## Metabolites identified in maternal mouse brain at embryonic day 17.5 (saline-injected)

Brain tissue was taken from pregnant mice at embryonic day 17.5 that had been injected with saline as the control for a maternal immune activation study. Compounds were assigned names by comparing their fragmentation spectra with reference libraries.

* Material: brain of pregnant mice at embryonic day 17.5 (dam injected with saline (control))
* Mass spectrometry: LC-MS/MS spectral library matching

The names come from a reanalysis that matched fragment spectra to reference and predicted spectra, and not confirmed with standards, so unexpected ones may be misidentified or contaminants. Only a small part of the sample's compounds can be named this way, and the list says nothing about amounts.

* Glutamic acid
* Inosine
* N6-Succinyladenosine
* Phenylalanine
* Tyrosine

Glutamate, inosine, N6-succinyladenosine and the aromatic amino acids phenylalanine and tyrosine were matched; tyrosine is the precursor of the catecholamine neurotransmitters. The list reflects only the few compounds confidently matched by spectra.